Title: Macaca fascicularis non-specific serine/threonine protein kinase (PAK2) [G7NYS7]

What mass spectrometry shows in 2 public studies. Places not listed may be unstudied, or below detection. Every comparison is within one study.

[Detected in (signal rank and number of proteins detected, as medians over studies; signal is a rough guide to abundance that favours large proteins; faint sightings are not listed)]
  spinal cord — no. 820 of 5200 (1 study)
  cerebral cortex — no. 1900 of 5300 (1 study)

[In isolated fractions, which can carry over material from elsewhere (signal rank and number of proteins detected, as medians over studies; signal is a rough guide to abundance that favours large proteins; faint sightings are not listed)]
  cerebral cortex, synaptosomes — no. 1600 of 7900 (1 study)